**Arabidopsis thaliana Transcription initiation factor TFIID subunit 14b (TAF14B)**

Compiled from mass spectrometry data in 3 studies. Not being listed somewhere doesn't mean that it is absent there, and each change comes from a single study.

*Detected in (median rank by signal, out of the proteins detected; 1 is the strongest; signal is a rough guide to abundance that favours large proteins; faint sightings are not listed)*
* whole plant: rank 5700 of 10000 (1 study)

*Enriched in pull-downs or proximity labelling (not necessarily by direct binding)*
* streptavidin pull-downs from biotin-treated 7-day-old Arabidopsis thaliana seedlings; GBPL3-TurboID-3HA pull-down vs wild-type control pull-down: quantified only in GBPL3 bait (n=2)
* biotin-labelled streptavidin pull-downs from transgenic Arabidopsis thaliana seedlings expressing nuclear TurboID-YFP; histone H2B-TurboID pull-down vs nuclear TurboID-YFP control: 5.1× (n=3)